**CL 72:8;O2**

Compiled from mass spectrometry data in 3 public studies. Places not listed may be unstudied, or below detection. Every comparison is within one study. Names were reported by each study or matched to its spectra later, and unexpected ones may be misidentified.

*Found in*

• HAP1 cells (Homo sapiens)  1 study
• HEK293 cells (Homo sapiens)  1 study
• iPSC-derived microglia (Homo sapiens)  1 study
• brain (Mus musculus)  1 study
• cortex (Mus musculus)  1 study